## PFDN1 (Uncharacterized protein) in Cavia porcellus

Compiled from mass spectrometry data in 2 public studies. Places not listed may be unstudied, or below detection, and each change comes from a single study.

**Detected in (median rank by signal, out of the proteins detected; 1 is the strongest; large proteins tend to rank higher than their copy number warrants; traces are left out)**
retina: #2100 of 6600 (1 study)
choroid: #2300 of 6700 (1 study)
sclera: #2500 of 6100 (1 study)

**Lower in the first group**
aortic constriction plus isoproterenol heart failure vs sham control — left ventricle free wall of guinea pig hearts — 1.3-fold (n=4)